RABG3D – Ras-related protein RABG3d in Arabidopsis thaliana

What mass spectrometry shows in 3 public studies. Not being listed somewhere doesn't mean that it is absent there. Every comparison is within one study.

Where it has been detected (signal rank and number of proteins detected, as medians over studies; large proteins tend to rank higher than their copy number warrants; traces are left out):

seedling  no. 2700 of 5400 (2 studies, 2000 to 3400)

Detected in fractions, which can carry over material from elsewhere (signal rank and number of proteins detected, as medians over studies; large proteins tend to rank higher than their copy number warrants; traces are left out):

root, plasma membrane  no. 1000 of 4800 (1 study)

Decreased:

whole seedlings of Arabidopsis thaliana Col-0 grown 3 days in the dark; 72 h white light vs 0 h (etiolated): 1.5-fold (n=3)